**Probable allantoicase (alc) in Streptomyces coelicolor**

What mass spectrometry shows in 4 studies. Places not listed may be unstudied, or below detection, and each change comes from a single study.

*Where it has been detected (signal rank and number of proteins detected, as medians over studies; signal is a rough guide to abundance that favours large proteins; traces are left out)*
cultured cells: rank 500 of 1900 (4 studies, 77 to 860)

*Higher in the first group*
65 h vs 33 h after inoculation (after vs before phosphate depletion) — mycelium of Streptomyces coelicolor M1152 from batch fermentations — 4.5-fold (n=3)
strain 9H1A vs wild type — Streptomyces coelicolor colonies grown on SFM agar — 1.6-fold (n=3)